TG 18:0_22:4_22:5

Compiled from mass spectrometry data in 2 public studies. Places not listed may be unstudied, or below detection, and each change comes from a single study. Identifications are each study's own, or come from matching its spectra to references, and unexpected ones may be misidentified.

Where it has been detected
- mPDAC1 cells (Mus musculus): 1 study
- pancreatic cancer cells (Mus musculus): 1 study
- bone marrow-derived macrophages (Mus musculus): 1 study

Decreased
- KrasG12D; Trp53-null mouse pancreatic ductal adenocarcinoma cells (mPDAC1) cultured in RPMI-1640 | lipid-depleted vs lipid-replete serum, in RPMI | 10-fold (n=3)
- KrasG12D; Trp53-null mouse pancreatic ductal adenocarcinoma cells (mPDAC1) cultured in TIFM | lipid-depleted vs lipid-replete serum, in TIFM | 44-fold (n=3)
- KrasG12D; Trp53-null mouse pancreatic ductal adenocarcinoma cells (mPDAC1) cultured in TIFM supplemented with 1.149 mM arginine | lipid-depleted vs lipid-replete serum, in TIFM + arginine | 7.6-fold (n=3)